Ketopentose 5-phosphate

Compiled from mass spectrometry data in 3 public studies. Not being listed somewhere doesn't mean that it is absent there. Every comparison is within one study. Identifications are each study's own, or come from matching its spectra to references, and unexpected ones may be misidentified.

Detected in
- heart left ventricle (Mus musculus)  1 study
- liver (Mus musculus)  1 study
- blood serum (Mus musculus)  1 study
- heart (Rattus norvegicus)  1 study
- brain (Rattus norvegicus)  1 study
- liver (Rattus norvegicus)  1 study
- liver (Sus scrofa)  1 study

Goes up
- HIP human amylin transgenic vs wild type [brain of 1-year-old rats]: 1.9x (n=10)